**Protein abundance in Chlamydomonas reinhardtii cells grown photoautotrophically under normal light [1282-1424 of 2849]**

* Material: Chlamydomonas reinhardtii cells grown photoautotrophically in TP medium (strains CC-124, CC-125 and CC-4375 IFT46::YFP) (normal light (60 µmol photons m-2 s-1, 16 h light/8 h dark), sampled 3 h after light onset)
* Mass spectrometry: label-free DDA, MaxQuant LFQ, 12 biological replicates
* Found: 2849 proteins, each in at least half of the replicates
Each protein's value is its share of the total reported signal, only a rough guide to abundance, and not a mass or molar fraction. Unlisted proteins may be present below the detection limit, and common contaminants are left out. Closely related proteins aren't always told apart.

| symbol | protein | share (ppm) | seen in |
| --- | --- | --- | --- |
| CHLRE_15g639150v5 | (1 of 1) K17800 - LETM1 and EF-hand domain-containing protein 1, mitochondrial (LETM1, MDM38) | 65 | 12/12 |
| FLU | FLU protein, chloroplast precursor___(1 of 1) PTHR10098//PTHR10098:SF123 - RAPSYN-RELATED // SUBFAMILY NOT NAMED | 65 | 12/12 |
| CHLRE_12g487700v5 | (1 of 546) 2.7.11.1 - Non-specific serine/threonine protein kinase / Threonine-specific protein kinase | 65 | 12/12 |
| CHLRE_06g261700v5 | (1 of 1) K14815 - mRNA turnover protein 4 (MRT4) | 65 | 12/12 |
| NUOP4 | NADH:ubiquinone oxidoreductase 9 kDa subunit | 65 | 7/12 |
| CAM6 | Calmodulin-like protein | 65 | 12/12 |
| CHLRE_05g234652v5 | (1 of 2) PTHR13748//PTHR13748:SF44 - COBW-RELATED // SUBFAMILY NOT NAMED | 64 | 11/12 |
| GAT1 | Glutamyl tRNA amidotransferase, subunit A___(1 of 1) 6.3.5.7 - Glutaminyl-tRNA synthase (glutamine-hydrolyzing) / Glutamyl-tRNA(Gln) amidotransferase | 64 | 12/12 |
| MME6 | NADP-dependent malic enzyme___(1 of 5) 1.1.1.40 | 64 | 12/12 |
| CRB1 | C1, subunit of the circadian RNA-binding protein CHLAMY1___(1 of 1) K13210 - far upstream element-binding protein (FUBP) | 64 | 12/12 |
| CHLRE_12g557800v5 | (1 of 1) K06875 - programmed cell death protein 5 (PDCD5, TFAR19) | 64 | 12/12 |
| CHLRE_17g744147v5 | (1 of 1) K12854 - pre-mRNA-splicing helicase BRR2 (SNRNP200, BRR2) | 64 | 12/12 |
| CAM8 | Calmodulin-like protein___(1 of 10) K02183 - calmodulin (CALM) | 64 | 12/12 |
| CHLRE_15g638400v5 | //unknown protein// | 64 | 12/12 |
| CHLRE_16g689087v5 | related to reticulon___(1 of 1) PTHR10994//PTHR10994:SF71 - RETICULON // RETICULON-LIKE PROTEIN B3 | 64 | 12/12 |
| CHLRE_04g221400v5 | //unknown protein// | 64 | 7/12 |
| CHLRE_07g315750v5 | (1 of 1) 1.1.1.287 - D-arabinitol dehydrogenase (NADP(+)) / NADP(+)-dependent D-arabinitol dehydrogenase | 64 | 12/12 |
| CHLRE_06g249750v5 | (1 of 1) PF07382//PF13374 - Histone H1-like nucleoprotein HC2 (HC2) // Tetratricopeptide repeat (TPR_10) | 64 | 12/12 |
| CHLRE_15g635650v5 | (1 of 12) PF02037 - SAP domain (SAP) | 64 | 12/12 |
| CHLRE_13g577900v5 | (1 of 1) PF13865 - C-terminal duplication domain of Friend of PRMT1 (FoP_duplication) | 64 | 12/12 |
| FAP67 | Flagellar Associated Protein 67___(1 of 4) K00940 - nucleoside-diphosphate kinase (ndk, NME) | 63 | 12/12 |
| CHLRE_12g541600v5 | //unknown protein// | 63 | 12/12 |
| CHLRE_12g489750v5 | Cilia- and flagella-associated protein 52 | 63 | 12/12 |
| CHLRE_03g174750v5 | Uncharacterized protein | 63 | 9/12 |
| ERM3 | ERD4-related membrane protein___(1 of 1) 1.7.2.1 | 63 | 12/12 |
| CHLRE_06g308950v5 | (1 of 2) KOG1792 - Reticulon | 63 | 12/12 |
| CPL8 | Conserved in the Plant Lineage___(1 of 1) PTHR13343//PTHR13343:SF16 - CREG1 PROTEIN // SUBFAMILY NOT NAMED | 63 | 12/12 |
| CHLRE_13g579950v5 | (1 of 1) PTHR12760 - TETRATRICOPEPTIDE REPEAT PROTEIN | 63 | 12/12 |
| CHLRE_09g397549v5 | (1 of 1) PF06972 - Protein of unknown function (DUF1296) (DUF1296) | 63 | 12/12 |
| RECA |  | 63 | 12/12 |
| EFG5 | U5 small nuclear ribonucleoprotein protein___(1 of 1) K12852 - 116 kDa U5 small nuclear ribonucleoprotein component (EFTUD2) | 63 | 12/12 |
| CCB1 | conserved protein required for cyt b6 assembly___(1 of 1) PF12046 - Protein of unknown function (DUF3529) (DUF3529) | 63 | 12/12 |
| RAB23 | Small Rab-related GTPase___(1 of 1) K06234 - Ras-related protein Rab-23 (RAB23) | 62 | 11/12 |
| HOP | HSP70-HSP90 organizing protein___(1 of 1) K09553 - stress-induced-phosphoprotein 1 (STIP1) | 62 | 12/12 |
| CHLRE_12g484700v5 | //unknown protein// | 62 | 11/12 |
| CHLRE_03g179860v5 | tRNA-(m5C) methyltransferase___(1 of 1) 2.1.1.203 - tRNA (cytosine(34)-C(5))-methyltransferase | 62 | 12/12 |
| CHLRE_04g213251v5 | (1 of 4) 3.4.11.14 - Cytosol alanyl aminopeptidase / Soluble alanyl aminopeptidase | 62 | 10/12 |
| PDE19 | 3,5-cyclic-nucleotide phosphodiesterase___(1 of 15) 3.1.4.53 - 3,5-cyclic-AMP phosphodiesterase / cAMP-specific phosphodiesterase | 62 | 12/12 |
| CHLRE_10g432900v5 | Aldo/keto reductase___(1 of 3) 1.1.1.2 | 61 | 12/12 |
| FAD7 | Chloroplast glycerolipid omega-3-fatty acid desaturase___(1 of 1) K10257 - omega-3 fatty acid desaturase (delta-15 desaturase) (FAD8, desB) | 61 | 12/12 |
| COP3 | Chlamoypsin 3___(1 of 8) PF01036 - Bacteriorhodopsin-like protein (Bac_rhodopsin) | 61 | 7/12 |
| PMA3 | P-type ATPase/cation transporter, plasma membrane___(1 of 3) K01535 - H+-transporting ATPase (E3.6.3.6) | 61 | 12/12 |
| CHLRE_06g252450v5 | (1 of 2) PTHR11702//PTHR11702:SF26 - DEVELOPMENTALLY REGULATED GTP-BINDING PROTEIN-RELATED // DEVELOPMENTALLY-REGULATED GTP-BINDING PROTEIN 2 | 61 | 12/12 |
| SDH4 | Succinate dehydrogenase subunit D___(1 of 1) K00237 - succinate dehydrogenase (ubiquinone) membrane anchor subunit (SDHD, SDH4) | 61 | 7/12 |
| CHLRE_17g702900v5 | GPR1/FUN34/YaaH family membrane protein___(1 of 5) PTHR30178 - INNER MEMBRANE PROTEIN YAAH | 61 | 8/12 |
| CHLRE_03g186000v5 | (1 of 1) PF08670 - MEKHLA domain (MEKHLA) | 61 | 12/12 |
| CHLRE_14g610501v5 | Short-chain dehydrogenase/reductase___(1 of 1) KOG0725//KOG1205 - Reductases with broad range of substrate specificities // Predicted dehydrogenase | 61 | 12/12 |
| PRPL33 | Chloroplast ribosomal protein L33___(1 of 1) PTHR15238//PTHR15238:SF3 - FAMILY NOT NAMED // 50S RIBOSOMAL PROTEIN L33, CHLOROPLASTIC | 61 | 8/12 |
| LHCSR1 | Light-harvesting complex stress-related protein 1, chloroplastic | 61 | 12/12 |
| CHLRE_03g199759v5 | (1 of 1) PTHR10972:SF96 - OXYSTEROL-BINDING PROTEIN | 61 | 12/12 |
| CHLRE_03g177053v5 | TATA-binding protein interacting (TIP20) domain-containing protein | 61 | 12/12 |
| DEG1 | Deg protease___(1 of 3) PTHR22939:SF81 - PROTEASE DO-LIKE 1, CHLOROPLASTIC | 61 | 12/12 |
| DHQS | 3-dehydroquinate synthase___(1 of 1) 4.2.3.4 - 3-dehydroquinate synthase / Dehydroquinate synthase | 60 | 12/12 |
| ANK29 | Uncharacterized protein | 60 | 12/12 |
| RPN7 | 26S proteasome regulatory subunit___(1 of 1) K03037 - 26S proteasome regulatory subunit N7 (PSMD6, RPN7) | 60 | 12/12 |
| EIF2X | Eukaryotic translation initiation factor 2 subunit 1, eIF2-alpha subunit___(1 of 1) K15026 - translation initiation factor 2A (EIF2A) | 60 | 12/12 |
| CPE1 | chloroplast processing enzyme___(1 of 1) PTHR11851:SF152 - PROTEIN UCR-2.3 | 60 | 12/12 |
| TIF3 | Predicted translation initiation factor 3___(1 of 1) K02520 - translation initiation factor IF-3 (infC, MTIF3) | 60 | 12/12 |
| ICL2 | Isocitrate lyase___(1 of 1) 4.1.3.32 - 2,3-dimethylmalate lyase / (2R,3S)-2,3-dimethylmalate pyruvate-lyase | 60 | 12/12 |
| CBR1 | NADH-cytochrome b5 reductase___(1 of 3) K00326 - cytochrome-b5 reductase (E1.6.2.2) | 60 | 12/12 |
| CHLRE_17g720950v5 | 3-oxo-5-alpha-steroid 4-dehydrogenase family protein___(1 of 1) 1.3.1.94 - Polyprenol reductase | 60 | 12/12 |
| CHLRE_11g469150v5 | //unknown protein// | 60 | 12/12 |
| CHLRE_09g400627v5 | //unknown protein// | 60 | 12/12 |
| CHLRE_03g144967v5 | (1 of 1) K17681 - ATPase family AAA domain-containing protein 3A/B (ATAD3A_B) | 60 | 12/12 |
| MIA40 | mitochondrial intermembrane space protein involved in protein import.___(1 of 1) K17046 - protein DEK (DEK) | 60 | 12/12 |
| COX3 | Mitochondrial cytochrome c oxidase subunit III___(1 of 1) K02262 - cytochrome c oxidase subunit 3 (COX3) | 60 | 9/12 |
| CHLRE_11g467531v5 | //unknown protein// | 60 | 12/12 |
| PYR4 | Dihydroorotase dehydrogenase___(1 of 1) 1.3.5.2 | 59 | 12/12 |
| CGL71 | conserved TPR repeat protein related to YCF37___(1 of 7) 2.4.1.255 - Protein O-GlcNAc transferase / OGTase | 59 | 11/12 |
| CHLRE_12g497850v5 | //unknown protein// | 59 | 11/12 |
| RPN8 | 26S proteasome regulatory subunit___(1 of 1) K03038 - 26S proteasome regulatory subunit N8 (PSMD7, RPN8) | 59 | 12/12 |
| SNAPA1 | Alpha-SNAP, SNARE complex protein___(1 of 1) K15296 - alpha-soluble NSF attachment protein (NAPA, SNAPA, SEC17) | 59 | 12/12 |
| SRS10 | Serine/arginine-rich pre-mRNA splicing factor___(1 of 2) K12893 - splicing factor, arginine/serine-rich 4/5/6 (SFRS4_5_6) | 59 | 12/12 |
| CHLRE_06g273413v5 | (1 of 1) K14835 - ribosomal RNA methyltransferase Nop2 | 59 | 12/12 |
| RRA2 | Arabinosyl transferase on mono-arabinosylated hydroxyproline___(1 of 3) PTHR10994:SF3 - ARABINOSYLTRANSFERASE | 59 | 12/12 |
| HPT2 | Hexose/glycerol-3-phosphate transporter___(1 of 2) PTHR11662//PTHR11662:SF272 - SODIUM-DEPENDENT PHOSPHATE TRANSPORTERS // SUBFAMILY NOT NAMED | 59 | 11/12 |
| CHLRE_13g584850v5 | (1 of 15) 2.5.1.18 - Glutathione transferase / S-(hydroxyalkyl)glutathione lyase | 59 | 12/12 |
| GTR26 | Dolichyl-diphosphooligosaccharide-protein glycosyltransferase___(1 of 1) K12670 - oligosaccharyltransferase complex subunit beta (WBP1) | 58 | 12/12 |
| CHLRE_11g481000v5 | Conserved Ser/Thr Protein Kinase___(1 of 6) K14498 - serine/threonine-protein kinase SRK2 (SNRK2) | 58 | 12/12 |
| CHLRE_08g382800v5 | (1 of 1) PF00036//PF07714//PF13499 - EF hand (EF-hand_1) // Protein tyrosine kinase (Pkinase_Tyr) // EF-hand domain pair (EF-hand_7) | 58 | 12/12 |
| PAN3 | Pantothenate synthetase___(1 of 1) 6.3.2.1 - Pantoate--beta-alanine ligase (AMP-forming) / Pantothenate synthetase | 58 | 12/12 |
| FAP280 | Flagellar Associated Protein 280, transcriptional coactivator-like___(1 of 1) K03627 - putative transcription factor (MBF1) | 58 | 12/12 |
| CGL2 | putative methyltransferase___(1 of 2) PTHR10108//PTHR10108:SF788 - METHYLTRANSFERASE // SUBFAMILY NOT NAMED | 58 | 12/12 |
| CHLRE_03g183400v5 | (1 of 1) PTHR36770:SF1 - CALCIUM HOMEOSTASIS REGULATOR-RELATED | 58 | 12/12 |
| CHLRE_02g142352v5 | (1 of 1) 6.1.1.21 - Histidine--tRNA ligase / Histidyl-tRNA synthetase | 57 | 12/12 |
| GST3 |  | 57 | 12/12 |
| Cre03.g156600.t1.2 | (1 of 1) PTHR13343//PTHR13343:SF14 - CREG1 PROTEIN // GENOMIC DNA, CHROMOSOME 3, P1 CLONE: MXL8 | 57 | 10/12 |
| CDPK8 | Calcium/calmodulin-dependent protein kinase___(1 of 1) K04515 - calcium/calmodulin-dependent protein kinase (CaM kinase) II (CAMK2) | 57 | 11/12 |
| CHLRE_06g294450v5 | Aldo/keto reductase___(1 of 1) PTHR11732//PTHR11732:SF150 - ALDO/KETO REDUCTASE // SUBFAMILY NOT NAMED | 57 | 12/12 |
| CHLRE_09g416850v5 | (1 of 546) 2.7.11.1 - Non-specific serine/threonine protein kinase / Threonine-specific protein kinase | 57 | 12/12 |
| CHLRE_09g387393v5 | (1 of 4) K06067 - histone deacetylase 1/2 (HDAC1_2) | 57 | 12/12 |
| CSK7 | Casein kinase II-related Ser/Thr kinase___(1 of 3) K03097 - casein kinase II subunit alpha (CSNK2A) | 57 | 12/12 |
| CHLRE_16g685400v5 | Uncharacterized protein | 57 | 12/12 |
| CPL23 | Conserved in the Plant Lineage___(1 of 4) PF11891 - Domain of unknown function (DUF3411) (DUF3411) | 57 | 12/12 |
| CHLRE_03g177500v5 | (1 of 2) K17279 - receptor expression-enhancing protein 5/6 (REEP5_6) | 57 | 10/12 |
| CHLRE_07g352800v5 | (1 of 1) PTHR35460:SF1 - TRANSLATION ELONGATION FACTOR EF-1 ALPHA | 57 | 12/12 |
| CHLRE_07g312300v5 | Uncharacterized protein | 57 | 11/12 |
| ALD7 | Aldehyde dehydrogenase___(1 of 1) 1.2.1.8 - Betaine-aldehyde dehydrogenase / Betaine aldehyde oxidase | 57 | 12/12 |
| CHLRE_03g206750v5 | //unknown protein// | 57 | 12/12 |
| CHLRE_13g603850v5 | //unknown protein// | 57 | 12/12 |
| FOX1 | Multicopper ferroxidase___(1 of 2) K14735 - hephaestin (HEPH) | 57 | 12/12 |
| CHLRE_12g494350v5 | (1 of 1) PTHR10766//PTHR10766:SF54 - TRANSMEMBRANE 9 SUPERFAMILY PROTEIN // ENDOMEMBRANE FAMILY PROTEIN 70 | 57 | 12/12 |
| AST4 | aspartate aminotransferase___(1 of 1) K14455 - aspartate aminotransferase, mitochondrial (GOT2) | 57 | 10/12 |
| CHLRE_12g538500v5 | (1 of 1) K14546 - U3 small nucleolar RNA-associated protein 5 (UTP5, WDR43) | 57 | 12/12 |
| GSH2 | Glutathione synthetase___(1 of 1) 6.3.2.3 - Glutathione synthase / GSH synthetase | 56 | 12/12 |
| AEP1 | Aldose-1-epimerase___(1 of 1) 5.1.3.3 - Aldose 1-epimerase / Mutarotase | 56 | 12/12 |
| CHLRE_16g682800v5 | //unknown protein// | 56 | 12/12 |
| CHLRE_07g352650v5 | (1 of 2) PTHR23139//PTHR23139:SF58 - RNA-BINDING PROTEIN // SUBFAMILY NOT NAMED | 56 | 12/12 |
| FZL | Plastid-localized___(1 of 1) PTHR11649//PTHR11649:SF36 - MSS1/TRME-RELATED GTP-BINDING PROTEIN // FZL | 56 | 12/12 |
| CHLRE_12g519900v5 | (1 of 1) 6.3.2.13 - UDP-N-acetylmuramoyl-L-alanyl-D-glutamate--2,6-diaminopimelate ligase / UDP-N-acetylmuramyl-tripeptide synthetase | 56 | 12/12 |
| NIC7 | Quinolinate synthetase A___(1 of 1) 2.5.1.72 - Quinolinate synthase / Quinolinate synthetase | 56 | 12/12 |
| AAT2 | Alanine aminotransferase___(1 of 1) K00814 - alanine transaminase (GPT, ALT) | 56 | 12/12 |
| CHLRE_01g028850v5 | (1 of 10) KOG1530 - Rhodanese-related sulfurtransferase | 56 | 12/12 |
| RPS27E2 | Cytosolic 80S ribosomal protein S27, isoform B___(1 of 2) K02978 - small subunit ribosomal protein S27e (RP-S27e, RPS27) | 56 | 10/12 |
| HEL31 | DEAD/DEAH box helicase___(1 of 1) K18655 - ATP-dependent RNA helicase DDX19/DBP5 | 56 | 12/12 |
| CGL76 | Conserved in the Green Lineage___(1 of 7) KOG4178 - Soluble epoxide hydrolase | 56 | 12/12 |
| GTR22 | Glycosyltransferase___(1 of 1) K12666 - oligosaccharyltransferase complex subunit alpha (ribophorin I) (OST1, RPN1) | 56 | 12/12 |
| TGL1 | Triacylglycerol lipase___(1 of 1) PTHR21493//PTHR21493:SF119 - CGI-141-RELATED/LIPASE CONTAINING PROTEIN // TRIGLYCERIDE LIPASE-RELATED | 56 | 12/12 |
| CHLRE_16g685901v5 | (1 of 1) K18423 - exportin-2 (importin alpha re-exporter) (CSE1, CAS, XPO2) | 56 | 12/12 |
| CHLRE_08g368450v5 | (1 of 1) K12667 - oligosaccharyltransferase complex subunit delta (ribophorin II) (SWP1, RPN2) | 56 | 12/12 |
| RPN2 | 26S proteasome regulatory subunit___(1 of 1) K03032 - 26S proteasome regulatory subunit N2 (PSMD1, RPN2) | 56 | 12/12 |
| CPLD24 | conserved expressed protein, perhaps chloroplast targetted | 55 | 12/12 |
| FAP380 | Flagellar Associated Membrane Protein 380 | 55 | 12/12 |
| LZTFL1 | Leucine Zipper Transcription Factor Like 1___(1 of 1) K19400 - leucine zipper transcription factor-like protein 1 (LZTFL1) | 55 | 12/12 |
| ARS10 | Arylsulfatase___(1 of 19) 3.1.6.1 - Arylsulfatase / Sulfatase | 55 | 12/12 |
| CHLRE_06g278236v5 | Putative ubiquinone / menaquinone biosynthesis methyltransferase___(1 of 1) PTHR10108//PTHR10108:SF871 - METHYLTRANSFERASE // METHYLTRANSFERASE | 55 | 12/12 |
| PF16 | Central pair associated protein___(1 of 2) PTHR23314 - SPERM-ASSOCIATED ANTIGEN 6 ARMADILLO REPEAT-CONTAINING | 55 | 12/12 |
| PFD6 | Prefoldin alpha subunit___(1 of 1) K04798 - prefoldin beta subunit (pfdB, PFDN6) | 55 | 11/12 |
| CHLREDRAFT_174358 | 1-acyl-sn-glycerol-3-phosphate acyltransferase CHLREDRAFT_174358 | 55 | 11/12 |
| FHL3 | FtsH-like ATPase___(1 of 6) K03798 - cell division protease FtsH | 55 | 12/12 |
| PKHD1 | Similar to Fibrocystin___(1 of 1) PTHR11915//PTHR11915:SF310 - SPECTRIN/FILAMIN RELATED CYTOSKELETAL PROTEIN // PICKLED EGGS, ISOFORM A | 55 | 11/12 |
| TSM2 | Methionyl-tRNA synthetase___(1 of 1) PTHR11946//PTHR11946:SF89 - ISOLEUCYL, LEUCYL, TYROSYL, VALYL AND METHIONYL-TRNA SYNTHETASES // METHIONYL-TRNA SYNTHETASE | 55 | 12/12 |
| CHLRE_06g290350v5 | //unknown protein// | 55 | 12/12 |
| CHLRE_04g226250v5 | //unknown protein// | 54 | 12/12 |
| CLPR4 | inactive subunit of chloroplast ClpP complex___(1 of 3) PTHR10381//PTHR10381:SF24 - ATP-DEPENDENT CLP PROTEASE PROTEOLYTIC SUBUNIT // SUBFAMILY NOT NAMED | 54 | 9/12 |
| UBC23 | E2 Ubiquitin conjugating enzyme___(1 of 1) K10575 - ubiquitin-conjugating enzyme E2 G1 (UBE2G1, UBC7) | 54 | 6/12 |
| PKD2 | Polycystin-2___(1 of 2) PTHR10877//PTHR10877:SF135 - POLYCYSTIN-RELATED // SUBFAMILY NOT NAMED | 54 | 12/12 |
| CHLRE_16g681850v5 | (1 of 2) 2.4.2.9//2.7.1.48 - Uracil phosphoribosyltransferase / UMP pyrophosphorylase // Uridine kinase / Uridine monophosphokinase | 54 | 12/12 |
| CUL3 | Ubiquitin ligase SCF complex subunit Cullin___(1 of 1) K03347 - cullin 1 (CUL1, CDC53) | 54 | 12/12 |
| CHLRE_17g746597v5 | (1 of 2) K16296 - serine carboxypeptidase-like clade I | 54 | 12/12 |
| ATPVA2 | Vacuolar ATP synthase subunit A___(1 of 3) K02154 - V-type H+-transporting ATPase subunit a (ATPeV0A, ATP6N) | 54 | 12/12 |
| CHLRE_17g728100v5 | (1 of 2) K14664 - IAA-amino acid hydrolase | 54 | 12/12 |
| CNX1E | Molybdenum cofactor biosynthesis protein___(1 of 1) 2.10.1.1//2.7.7.75 - Molybdopterin molybdotransferase // Molybdopterin adenylyltransferase | 54 | 12/12 |